**Glycine max G3BP-like protein (LOC100787900)**

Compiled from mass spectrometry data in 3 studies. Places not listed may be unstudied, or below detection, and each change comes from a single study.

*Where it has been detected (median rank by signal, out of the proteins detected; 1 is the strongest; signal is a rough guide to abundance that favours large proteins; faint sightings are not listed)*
* leaf; no. 1400 of 7200 (1 study)
* root; no. 1700 of 5500 (1 study)
* alternative protein food; no. 2500 of 4300 (1 study)